**ALBA1, Alba DNA/RNA-binding protein, Arabidopsis thaliana**

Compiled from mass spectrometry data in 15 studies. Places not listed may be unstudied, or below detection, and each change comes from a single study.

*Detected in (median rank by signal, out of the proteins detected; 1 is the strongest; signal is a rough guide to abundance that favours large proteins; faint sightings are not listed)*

  mature pollen	no. 380 of 3700 (1 study)
  seed	no. 1300 of 7800 (1 study)
  seedling	no. 1100 of 3800 (5 studies, 280 to 1700)
  rosette	no. 910 of 1600 (1 study)
  leaf	no. 1400 of 2100 (3 studies, 620 to 2400)

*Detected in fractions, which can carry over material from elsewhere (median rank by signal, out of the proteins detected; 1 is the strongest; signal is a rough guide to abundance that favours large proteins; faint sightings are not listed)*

  seed, polysomes	no. 630 of 5300 (1 study)
  cell suspension culture, soluble fraction	no. 870 of 6000 (1 study)
  seed, monosomes	no. 980 of 6300 (1 study)
  inflorescence, nuclei-enriched extract	no. 730 of 3200 (1 study)

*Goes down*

  seeds of Arabidopsis thaliana accession Cvi-0 vs seeds of Arabidopsis thaliana accession Col-0 | Cvi-0 vs Col-0, imbibed seeds, monosomal fraction | 3.5x (n=3)
  seeds of Arabidopsis thaliana accession Cvi-0 vs seeds of Arabidopsis thaliana accession Col-0 | Cvi-0 vs Col-0, imbibed seeds, polysomal fraction | 3.1x (n=3)

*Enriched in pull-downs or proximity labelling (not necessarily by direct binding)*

  streptavidin pull-downs from 7-day-old Arabidopsis thaliana seedlings expressing TurboID-Venus-ROP6 vs streptavidin pull-downs from 7-day-old Arabidopsis thaliana seedlings expressing TurboID-YFP | TurboID-ROP6 pull-down vs TurboID-YFP alone, both IAA-treated | 3.9x (n=3)